## PA14_08460, Putative 2-nitropropane dioxygenase, Pseudomonas aeruginosa [A0A0H2ZL30]

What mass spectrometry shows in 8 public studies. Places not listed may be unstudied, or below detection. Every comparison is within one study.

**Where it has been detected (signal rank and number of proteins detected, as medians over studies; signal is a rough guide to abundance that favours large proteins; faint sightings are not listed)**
* cultured cells: rank 980 of 2600 (7 studies, 510 to 1100)

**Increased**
* Pseudomonas aeruginosa UCBPP-PA14 cells in MOPS minimal medium; nutrient-replete growth vs 48 h nitrogen starvation: 1.8× (n=4)
* Pseudomonas aeruginosa PA14 liquid cultures; 10 h vs 1 h of growth: 2.4× (n=4)